RALGAPA1, Ral GTPase activating protein catalytic subunit alpha 1 in Macaca mulatta

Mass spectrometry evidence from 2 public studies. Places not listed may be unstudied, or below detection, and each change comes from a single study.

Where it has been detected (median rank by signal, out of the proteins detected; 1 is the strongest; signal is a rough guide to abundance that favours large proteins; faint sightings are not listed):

seminal plasma; #1100 of 1600 (1 study)
superior temporal gyrus; #3200 of 6000 (1 study)
hippocampus; #3200 of 5800 (1 study)
supramarginal gyrus; #3600 of 6200 (1 study)
frontal pole; #3700 of 6000 (1 study)
hypothalamus; #3800 of 6100 (1 study)